Title: PF3D7_0316700 (Protein YOP1, putative) in Plasmodium falciparum

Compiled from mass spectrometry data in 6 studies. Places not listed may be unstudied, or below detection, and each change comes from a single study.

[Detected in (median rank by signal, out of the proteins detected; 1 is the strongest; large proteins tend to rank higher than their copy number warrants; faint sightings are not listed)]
• gametocytes	no. 310 of 4300 (1 study)
• cultured cells (Plasmodium falciparum with Homo sapiens)	no. 300 of 2500 (1 study)
• cultured cells	no. 700 of 3800 (2 studies, 640 to 770)
• asexual blood stage (Plasmodium falciparum with Homo sapiens)	no. 1300 of 5900 (1 study)
• stage V gametocytes	no. 880 of 2300 (1 study)

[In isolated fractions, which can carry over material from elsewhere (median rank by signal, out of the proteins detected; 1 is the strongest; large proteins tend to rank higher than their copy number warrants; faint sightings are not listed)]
• gametocytes, 35-45% sucrose fraction	no. 90 of 1700 (1 study)
• gametocytes, 45-60% sucrose fraction	no. 96 of 1700 (1 study)
• gametocytes, 25-35% sucrose fraction	no. 150 of 1600 (1 study)

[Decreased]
• Plasmodium falciparum IGP2 gametocytes in cultured human red blood cells; DPL deletion vs wild type, day 9: 1.7x (n=4)
• Plasmodium falciparum IGP2 gametocytes in cultured human red blood cells; DPL deletion vs wild type, day 12: 1.9x (n=4)